3-hydroxy-3-methylglutaryl-CoA lyase, cytoplasmic (Hmgcll1) in Mus musculus

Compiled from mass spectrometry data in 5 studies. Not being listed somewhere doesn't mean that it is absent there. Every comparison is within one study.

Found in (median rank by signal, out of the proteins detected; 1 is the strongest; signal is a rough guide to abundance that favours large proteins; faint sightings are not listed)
  hematopoietic progenitor cells: rank 3000 of 6600 (1 study)
  retina: rank 3600 of 7700 (1 study)
  pancreatic cancer cells: rank 4600 of 7100 (1 study)
  brain: rank 6000 of 9100 (2 studies, 5800 to 6300)